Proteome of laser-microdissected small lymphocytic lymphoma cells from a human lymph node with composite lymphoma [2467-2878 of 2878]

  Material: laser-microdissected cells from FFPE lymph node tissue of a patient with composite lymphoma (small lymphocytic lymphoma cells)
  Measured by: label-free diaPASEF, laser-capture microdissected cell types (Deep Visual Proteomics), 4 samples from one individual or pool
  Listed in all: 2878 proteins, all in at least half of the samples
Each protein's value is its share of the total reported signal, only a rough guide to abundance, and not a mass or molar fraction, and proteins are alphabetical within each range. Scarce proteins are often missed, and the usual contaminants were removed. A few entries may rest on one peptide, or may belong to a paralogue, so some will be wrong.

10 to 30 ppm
Gene name	Description
ABCB7	Iron-sulfur clusters transporter ABCB7, mitochondrial
AGPS	Alkyldihydroxyacetonephosphate synthase, peroxisomal
AP2A2	AP-2 complex subunit alpha-2
ARL1	ADP-ribosylation factor-like protein 1
ASMTL	Probable bifunctional dTTP/UTP pyrophosphatase/methyltransferase protein
BCCIP	BRCA2 and CDKN1A-interacting protein
BCL11B	B-cell lymphoma/leukemia 11B
BLMH	Bleomycin hydrolase
BMP2K	BMP-2-inducible protein kinase
CASP4	Caspase-4
CD6	T-cell differentiation antigen CD6
CEP250	Centrosome-associated protein CEP250
COMT	Catechol O-methyltransferase
COPS2	COP9 signalosome complex subunit 2
COQ5	2-methoxy-6-polyprenyl-1,4-benzoquinol methylase, mitochondrial
CRAT	Carnitine O-acetyltransferase
DAD1	Dolichyl-diphosphooligosaccharide--protein glycosyltransferase subunit DAD1
DNAJA3	DnaJ homolog subfamily A member 3, mitochondrial
DOK3	Docking protein 3
EDF1	Endothelial differentiation-related factor 1
ELP4	Elongator complex protein 4
EMC1	ER membrane protein complex subunit 1
ESYT2	Extended synaptotagmin-2
EXOSC5	Exosome complex component RRP46
FAM120A	Constitutive coactivator of PPAR-gamma-like protein 1
FBXO7	F-box only protein 7
FGFR1OP2	FGFR1 oncogene partner 2
GID8	Glucose-induced degradation protein 8 homolog
GIGYF2	GRB10-interacting GYF protein 2
GIT2	ARF GTPase-activating protein GIT2
GMIP	GEM-interacting protein
GPKOW	G-patch domain and KOW motifs-containing protein
GRK6	G protein-coupled receptor kinase 6
GTF3C3	General transcription factor 3C polypeptide 3
GTPBP4	GTP-binding protein 4
HOOK3	Protein Hook homolog 3
HTT	Huntingtin
ICAM1	Intercellular adhesion molecule 1
IMP3	U3 small nucleolar ribonucleoprotein protein IMP3
INPP1	Inositol polyphosphate 1-phosphatase
IPO9	Importin-9
JADE2	E3 ubiquitin-protein ligase Jade-2
JUP	Junction plakoglobin
KRT18	Keratin, type I cytoskeletal 18
LSM1	U6 snRNA-associated Sm-like protein LSm1
LXN	Latexin
LZIC	Protein LZIC
MAD2L1	Mitotic spindle assembly checkpoint protein MAD2A
MAK16	Protein MAK16 homolog
MAN1A2	Mannosyl-oligosaccharide 1,2-alpha-mannosidase IB
MAPK14	Mitogen-activated protein kinase 14
MED16	Mediator of RNA polymerase II transcription subunit 16
MED24	Mediator of RNA polymerase II transcription subunit 24
MED6	Mediator of RNA polymerase II transcription subunit 6
MOV10	Helicase MOV-10
MRPL46	Large ribosomal subunit protein mL46
MRPS2	Small ribosomal subunit protein uS2m
MSH6	DNA mismatch repair protein Msh6
MSI2	RNA-binding protein Musashi homolog 2
MVD	Diphosphomevalonate decarboxylase
NAA15	N-alpha-acetyltransferase 15, NatA auxiliary subunit
NADSYN1	Glutamine-dependent NAD(+) synthetase
NARS1	Asparagine--tRNA ligase, cytoplasmic
NDRG1	Protein NDRG1
NDUFA6	NADH dehydrogenase [ubiquinone] 1 alpha subcomplex subunit 6
NSD3	Histone-lysine N-methyltransferase NSD3
PALLD	Palladin
PARP9	Protein mono-ADP-ribosyltransferase PARP9
PCCA	Propionyl-CoA carboxylase alpha chain, mitochondrial
PGAP1	GPI inositol-deacylase
PIN1	Peptidyl-prolyl cis-trans isomerase NIMA-interacting 1
PIN4	Peptidyl-prolyl cis-trans isomerase NIMA-interacting 4
PLS3	Plastin-3
POU2F2	POU domain, class 2, transcription factor 2
PSAP	Prosaposin
PTPRE	Receptor-type tyrosine-protein phosphatase epsilon
RAB35	Ras-related protein Rab-35
RAB6A	Ras-related protein Rab-6A
RBBP5	Retinoblastoma-binding protein 5
RCOR1	REST corepressor 1
RNF170	E3 ubiquitin-protein ligase RNF170
RRP8	Ribosomal RNA-processing protein 8
RRS1	Ribosome biogenesis regulatory protein homolog
RSBN1	Lysine-specific demethylase 9
RTCA	RNA 3'-terminal phosphate cyclase
RUNX1	Runt-related transcription factor 1
SHOC2	Leucine-rich repeat protein SHOC-2
SKIC3	Superkiller complex protein 3
SKIC8	Superkiller complex protein 8
SMARCAL1	SWI/SNF-related matrix-associated actin-dependent regulator of chromatin subfamily A-like protein 1
SP3	Transcription factor Sp3
SRP72	Signal recognition particle subunit SRP72
SRPRA	Signal recognition particle receptor subunit alpha
STAM	Signal transducing adapter molecule 1
SUGT1	Protein SGT1 homolog
TCF4	Transcription factor 4
THOC5	THO complex subunit 5
TIPRL	TIP41-like protein
TNPO3	Transportin-3
TOE1	Target of EGR1 protein 1
TSR1	Pre-rRNA-processing protein TSR1 homolog
TUBGCP2	Gamma-tubulin complex component 2
TUBGCP3	Gamma-tubulin complex component 3
TXLNG	Gamma-taxilin
UBE2O	(E3-independent) E2 ubiquitin-conjugating enzyme
VPS29	Vacuolar protein sorting-associated protein 29
VPS4A	Vacuolar protein sorting-associated protein 4A
WASF2	Actin-binding protein WASF2
ZBP1	Z-DNA-binding protein 1
ZC3HC1	Zinc finger C3HC-type protein 1
ZGPAT	Zinc finger CCCH-type with G patch domain-containing protein
ZNF22	Zinc finger protein 22
ZNF318	Zinc finger protein 318

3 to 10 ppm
Gene name	Name
AATF	Protein AATF
ABRACL	Costars family protein ABRACL
AKAP12	A-kinase anchor protein 12
AP1S2	AP-1 complex subunit sigma-2
APIP	Methylthioribulose-1-phosphate dehydratase
ARFGAP1	ADP-ribosylation factor GTPase-activating protein 1
ARHGEF6	Rho guanine nucleotide exchange factor 6
ARHGEF7/ARHGEF6	Rho guanine nucleotide exchange factor 7
ARID2	AT-rich interactive domain-containing protein 2
ARID4B	AT-rich interactive domain-containing protein 4B
ARIH1	E3 ubiquitin-protein ligase ARIH1
ASAH1	Acid ceramidase
ASPSCR1	Tether containing UBX domain for GLUT4
ATG9A	Autophagy-related protein 9A
ATL3	Atlastin-3
ATP13A1	Endoplasmic reticulum transmembrane helix translocase
ATXN1	Ataxin-1
BCL2L13	Bcl-2-like protein 13
BIN2	Bridging integrator 2
BLOC1S3	Biogenesis of lysosome-related organelles complex 1 subunit 3
BPTF	Nucleosome-remodeling factor subunit BPTF
BZW1	eIF5-mimic protein 2
C8orf82	UPF0598 protein C8orf82
CBLL1	E3 ubiquitin-protein ligase Hakai
CCDC22	Coiled-coil domain-containing protein 22
CFAP20	Cilia- and flagella-associated protein 20
CHD1L	Chromodomain-helicase-DNA-binding protein 1-like
CHD8	Chromodomain-helicase-DNA-binding protein 8
CHMP4B	Charged multivesicular body protein 4b
CLIP1	CAP-Gly domain-containing linker protein 1
CMPK2	UMP-CMP kinase 2, mitochondrial
CNOT3	CCR4-NOT transcription complex subunit 3
COPS5	COP9 signalosome complex subunit 5
COPS7B	COP9 signalosome complex subunit 7b
COQ6	Ubiquinone biosynthesis monooxygenase COQ6, mitochondrial
COQ7	NADPH-dependent 3-demethoxyubiquinone 3-hydroxylase, mitochondrial
CPSF2	Cleavage and polyadenylation specificity factor subunit 2
CREBBP	CREB-binding protein
CTPS1	CTP synthase 1
CTSH	Pro-cathepsin H
CUL3	Cullin-3
DDX51	ATP-dependent RNA helicase DDX51
DHTKD1	2-oxoadipate dehydrogenase complex component E1
DHX40	Probable ATP-dependent RNA helicase DHX40
DHX8	ATP-dependent RNA helicase DHX8
DIP2B	Disco-interacting protein 2 homolog B
DMAP1	DNA methyltransferase 1-associated protein 1
DNAH6	Dynein axonemal heavy chain 6
DPY30	Protein dpy-30 homolog
DRAP1	Dr1-associated corepressor
DSE	Dermatan-sulfate epimerase
DTX3L	E3 ubiquitin-protein ligase DTX3L
DUS3L	tRNA-dihydrouridine(47) synthase [NAD(P)(+)]-like
DUSP23	Dual specificity protein phosphatase 23
EIF2B3	Translation initiation factor eIF2B subunit gamma
EIF2D	Eukaryotic translation initiation factor 2D
EPB41L3	Band 4.1-like protein 3
EPPK1/PLEC	Epiplakin
ERO1A	ERO1-like protein alpha
ETFDH	Electron transfer flavoprotein-ubiquinone oxidoreductase, mitochondrial
EXOC8	Exocyst complex component 8
EXOSC2	Exosome complex component RRP4
FAM107B	Protein FAM107B
FCHO1	F-BAR domain only protein 1
FDX2	Ferredoxin-2, mitochondrial
FGF2	Fibroblast growth factor 2
FKBP11	Peptidyl-prolyl cis-trans isomerase FKBP11
FLOT1	Flotillin-1
FXR1	RNA-binding protein FXR1
GEMIN5	Gem-associated protein 5
GFER	FAD-linked sulfhydryl oxidase ALR
GIMAP5	GTPase IMAP family member 5
GLIPR2	Golgi-associated plant pathogenesis-related protein 1
GMDS	GDP-mannose 4,6 dehydratase
GMPPA	Mannose-1-phosphate guanylyltransferase regulatory subunit alpha
GRSF1	G-rich sequence factor 1
GTF3C5	General transcription factor 3C polypeptide 5
H6PD	GDH/6PGL endoplasmic bifunctional protein
HEATR1	HEAT repeat-containing protein 1
HECTD3	E3 ubiquitin-protein ligase HECTD3
HELLS	Lymphoid-specific helicase
HGH1	Protein HGH1 homolog
HLA-DQA1	HLA class II histocompatibility antigen, DQ alpha 1 chain
HLA-E	HLA class I histocompatibility antigen, alpha chain E
HLA-F	HLA class I histocompatibility antigen, alpha chain F
HSP90AA4P	Putative heat shock protein HSP 90-alpha A4
INPP5F	Phosphatidylinositide phosphatase SAC2
INTS12	Integrator complex subunit 12
IRF2BP1	Interferon regulatory factor 2-binding protein 1
JPT1	Jupiter microtubule associated homolog 1
KMT2D	Histone-lysine N-methyltransferase 2D
L2HGDH	L-2-hydroxyglutarate dehydrogenase, mitochondrial
LAMB1	Laminin subunit beta-1
LCK	Tyrosine-protein kinase Lck
LIMD2	LIM domain-containing protein 2
LMCD1	LIM and cysteine-rich domains protein 1
LPP	Lipoma-preferred partner
LRWD1	Leucine-rich repeat and WD repeat-containing protein 1
LSM6	U6 snRNA-associated Sm-like protein LSm6
LYPLAL1	Lysophospholipase-like protein 1
MBD2	Methyl-CpG-binding domain protein 2
MED22	Mediator of RNA polymerase II transcription subunit 22
MEMO1	Protein MEMO1
METAP2	Methionine aminopeptidase 2
MOCS3	Adenylyltransferase and sulfurtransferase MOCS3
MRPL12	Large ribosomal subunit protein bL12m
MRPL49	Large ribosomal subunit protein mL49
MTMR12	Myotubularin-related protein 12
MTMR6	Phosphatidylinositol-3,5-bisphosphate 3-phosphatase MTMR6
MTOR	Serine/threonine-protein kinase mTOR
MYADM	Myeloid-associated differentiation marker
MYO5A	Unconventional myosin-Va
MYOF	Myoferlin
NAA10	N-alpha-acetyltransferase 10
NACC1	Nucleus accumbens-associated protein 1
NAXD	ATP-dependent (S)-NAD(P)H-hydrate dehydratase
NCK1	SH2/SH3 adapter protein NCK1
NCOA3	Nuclear receptor coactivator 3
NDEL1/NDE1	Nuclear distribution protein nudE-like 1
NDUFA5	NADH dehydrogenase [ubiquinone] 1 alpha subcomplex subunit 5
NDUFAB1	Acyl carrier protein, mitochondrial
NDUFB9	NADH dehydrogenase [ubiquinone] 1 beta subcomplex subunit 9
NFKBIE	NF-kappa-B inhibitor epsilon
NIFK	MKI67 FHA domain-interacting nucleolar phosphoprotein
NOL10	Nucleolar protein 10
NR3C1	Glucocorticoid receptor
NUP188	Nucleoporin NUP188
NUP205	Nuclear pore complex protein Nup205
NUP88	Nuclear pore complex protein Nup88
NVL	Nuclear valosin-containing protein-like
PANK2	Pantothenate kinase 2, mitochondrial
PARP10	Protein mono-ADP-ribosyltransferase PARP10
PAWR	PRKC apoptosis WT1 regulator protein
PBRM1	Protein polybromo-1
PHIP	PH-interacting protein
PHRF1	PHD and RING finger domain-containing protein 1
PIK3C3	Phosphatidylinositol 3-kinase catalytic subunit type 3
PLCB1	1-phosphatidylinositol 4,5-bisphosphate phosphodiesterase beta-1
PLEKHF2	Pleckstrin homology domain-containing family F member 2
PLEKHO2	Pleckstrin homology domain-containing family O member 2
POLDIP2	Polymerase delta-interacting protein 2
POLR2D	DNA-directed RNA polymerase II subunit RPB4
POLR3A	DNA-directed RNA polymerase III subunit RPC1
POP4	Ribonuclease P protein subunit p29
POU2F1	POU domain, class 2, transcription factor 1
PPAN	Suppressor of SWI4 1 homolog
PPOX	Protoporphyrinogen oxidase
PPP3R1	Calcineurin subunit B type 1
PPP5C	Serine/threonine-protein phosphatase 5
PRCC	Proline-rich protein PRCC
PRKAR1B	cAMP-dependent protein kinase type I-beta regulatory subunit
PRKCH	Protein kinase C eta type
PSMF1	Proteasome inhibitor PI31 subunit
PSMG1	Proteasome assembly chaperone 1
PTMS	Parathymosin
PTPN12	Tyrosine-protein phosphatase non-receptor type 12
PUM1	Pumilio homolog 1
PURB	Transcriptional regulator protein Pur-beta
PYCR2	Pyrroline-5-carboxylate reductase 2
QTRT2	Queuine tRNA-ribosyltransferase accessory subunit 2
RBM34	RNA-binding protein 34
RBM7	RNA-binding protein 7
RBPJ	Recombining binding protein suppressor of hairless
RCN1	Reticulocalbin-1
RENBP	N-acylglucosamine 2-epimerase
REPIN1	DNA-binding protein REPIN1
RFC1	Replication factor C subunit 1
RFC3	Replication factor C subunit 3
RNASEH2B	Ribonuclease H2 subunit B
RP2	Protein XRP2
RPL37A	Large ribosomal subunit protein eL43
RPP25	Ribonuclease P protein subunit p25
RPS27L	Ribosomal protein eS27-like
RPS6KA4	Ribosomal protein S6 kinase alpha-4
RRM1	Ribonucleoside-diphosphate reductase large subunit
RRP7A	Ribosomal RNA-processing protein 7 homolog A
RSRC1	Serine/Arginine-related protein 53
SAMM50	Sorting and assembly machinery component 50 homolog
SDAD1	Protein SDA1 homolog
SDCBP	Syntenin-1
SDR39U1	Epimerase family protein SDR39U1
SEC23B	Protein transport protein Sec23B
SENP3	Sentrin-specific protease 3
SF3B6	Splicing factor 3B subunit 6
SGSH	N-sulphoglucosamine sulphohydrolase
SLIRP	SRA stem-loop-interacting RNA-binding protein, mitochondrial
SMC2	Structural maintenance of chromosomes protein 2
SPOUT1	28S rRNA (uridine-N(3))-methyltransferase
STAG1	Cohesin subunit SA-1
STAT5B	Signal transducer and activator of transcription 5B
STX4	Syntaxin-4
SURF4	Surfeit locus protein 4
SYF2	Pre-mRNA-splicing factor SYF2
TAF6	Transcription initiation factor TFIID subunit 6
TBCC	Tubulin-specific chaperone C
TCF20	Transcription factor 20
TGOLN2	Trans-Golgi network integral membrane protein 2
THEMIS2	Protein THEMIS2
TIMM22	Mitochondrial import inner membrane translocase subunit Tim22
TNFAIP8	Tumor necrosis factor alpha-induced protein 8
TOMM34	Mitochondrial import receptor subunit TOM34
TPD52	Tumor protein D52
TPM1	Tropomyosin alpha-1 chain
TRAPPC9	Trafficking protein particle complex subunit 9
TRIM65	E3 ubiquitin-protein ligase TRIM65
TRIP6	Thyroid receptor-interacting protein 6
TSPYL1	Testis-specific Y-encoded-like protein 1
TTC9	Tetratricopeptide repeat protein 9A
TXNDC9	Thioredoxin domain-containing protein 9
UBE2K	Ubiquitin-conjugating enzyme E2 K
UBE3A	Ubiquitin-protein ligase E3A
UBE3C	Ubiquitin-protein ligase E3C
UBXN6	UBX domain-containing protein 6
UCHL5	Ubiquitin carboxyl-terminal hydrolase isozyme L5
UHRF2	E3 ubiquitin-protein ligase UHRF2
UIMC1	BRCA1-A complex subunit RAP80
UPF2	Regulator of nonsense transcripts 2
USP10	Ubiquitin carboxyl-terminal hydrolase 10
UTP20	Small subunit processome component 20 homolog
VBP1	Prefoldin subunit 3
VPS26A	Vacuolar protein sorting-associated protein 26A
VPS33B	Vacuolar protein sorting-associated protein 33B
VRK1	Serine/threonine-protein kinase VRK1
VRK3	Serine/threonine-protein kinase VRK3
VWA5A	von Willebrand factor A domain-containing protein 5A
WAC	WW domain-containing adapter protein with coiled-coil
WNK1	Serine/threonine-protein kinase WNK1
YTHDF1	YTH domain-containing family protein 1
ZC3H12D	Probable ribonuclease ZC3H12D
ZFP91	E3 ubiquitin-protein ligase ZFP91
ZNF574	Zinc finger protein 574
ZNRD2	Protein ZNRD2

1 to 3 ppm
Gene	Protein
AAMP	Angio-associated migratory cell protein
ABHD16A	Phosphatidylserine lipase ABHD16A
ALDH3A2	Aldehyde dehydrogenase family 3 member A2
ANKFY1	Rabankyrin-5
ARMT1	Damage-control phosphatase ARMT1
ASCC2	Activating signal cointegrator 1 complex subunit 2
ASCC3	Activating signal cointegrator 1 complex subunit 3
CACTIN	Splicing factor Cactin
CBR4	3-oxoacyl-[acyl-carrier-protein] reductase
CDK1	Cyclin-dependent kinase 1
CDK5RAP3	CDK5 regulatory subunit-associated protein 3
CHTF18	Chromosome transmission fidelity protein 18 homolog
CLTB	Clathrin light chain B
CSRP2	Cysteine and glycine-rich protein 2
CTDSPL2	CTD small phosphatase-like protein 2
CTNNA2/CTNNA1	Catenin alpha-2
CTSC	Dipeptidyl peptidase 1
DYNC1LI2	Cytoplasmic dynein 1 light intermediate chain 2
FBXO22	F-box only protein 22
FKBP8	Peptidyl-prolyl cis-trans isomerase FKBP8
G3BP2	Ras GTPase-activating protein-binding protein 2
GPN1	GPN-loop GTPase 1
HNRNPLL	Heterogeneous nuclear ribonucleoprotein L-like
INTS6	Integrator complex subunit 6
KHDC4	KH homology domain-containing protein 4
LAGE3	EKC/KEOPS complex subunit LAGE3
LEO1	RNA polymerase-associated protein LEO1
LYRM7	Complex III assembly factor LYRM7
MBD1	Methyl-CpG-binding domain protein 1
MED1	Mediator of RNA polymerase II transcription subunit 1
MESD	LRP chaperone MESD
MMS19	MMS19 nucleotide excision repair protein homolog
MRPL48	Large ribosomal subunit protein mL48
MYDGF	Myeloid-derived growth factor
MYO1C	Unconventional myosin-Ic
NOM1	Nucleolar MIF4G domain-containing protein 1
NR2C2	Nuclear receptor subfamily 2 group C member 2
NSDHL	Sterol-4-alpha-carboxylate 3-dehydrogenase, decarboxylating
PIP4K2C	Phosphatidylinositol 5-phosphate 4-kinase type-2 gamma
PPP1R14B	Protein phosphatase 1 regulatory subunit 14B
PPP3CC	Serine/threonine-protein phosphatase 2B catalytic subunit gamma isoform
PQBP1	Polyglutamine-binding protein 1
RAB2B	Ras-related protein Rab-2B
RDH11	Retinol dehydrogenase 11
RIF1	Telomere-associated protein RIF1
RNASE2	Non-secretory ribonuclease
RSL24D1	Probable ribosome biogenesis protein RLP24
SEPTIN11	Septin-11
SIRT1	NAD-dependent protein deacetylase sirtuin-1
SLC25A1	Tricarboxylate transport protein, mitochondrial
SMC4	Structural maintenance of chromosomes protein 4
TICAM2/TMED7	TIR domain-containing adapter molecule 2
TRIM26	Tripartite motif-containing protein 26
TRMT1L	tRNA (guanine(27)-N(2))-dimethyltransferase
TXLNA	Alpha-taxilin
UBQLN2	Ubiquilin-2
USP9X	Ubiquitin carboxyl-terminal hydrolase 9X
VCAM1	Vascular cell adhesion protein 1
VCPIP1	Deubiquitinating protein VCPIP1
WDHD1	WD repeat and HMG-box DNA-binding protein 1

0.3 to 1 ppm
Gene	Description
MMP9	Matrix metalloproteinase-9
PDLIM5	PDZ and LIM domain protein 5
PLCG1	1-phosphatidylinositol 4,5-bisphosphate phosphodiesterase gamma-1
PPP1R21	Protein phosphatase 1 regulatory subunit 21
PXN	Paxillin
UBXN7	UBX domain-containing protein 7

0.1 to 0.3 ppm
Gene name	Name
TBL2	Transducin beta-like protein 2